## Golgin subfamily A member 5 (A8KAL2), Homo sapiens

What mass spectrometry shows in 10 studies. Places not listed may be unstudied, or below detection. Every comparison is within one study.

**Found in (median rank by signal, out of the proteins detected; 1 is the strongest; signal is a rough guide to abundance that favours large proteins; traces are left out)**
U-87 MG cells	no. 2000 of 7400 (1 study)
gingival fibroblasts (Homo sapiens with Human alphaherpesvirus 1)	no. 1800 of 5200 (1 study)
HaCaT cells	no. 2300 of 8400 (1 study)
craniopharyngioma	no. 2200 of 5300 (1 study)
coronary artery smooth muscle cells	no. 1900 of 3600 (2 studies, 1900 to 2000)
T24 cells	no. 2800 of 5700 (1 study)
blood platelets	no. 2500 of 4100 (1 study)
RKO cells	no. 3800 of 7400 (1 study)
GAMG cells	no. 4000 of 7400 (1 study)
AML cells	no. 3600 of 5700 (1 study)

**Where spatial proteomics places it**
golgi apparatus	HEK293 cells

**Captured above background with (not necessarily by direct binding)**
streptavidin pull-downs of biotinylated proteins from human HEK293T cells | APEX2-HspB2 with equimolar HspB3 vs APEX2-NLS control | 2.3x (n=2)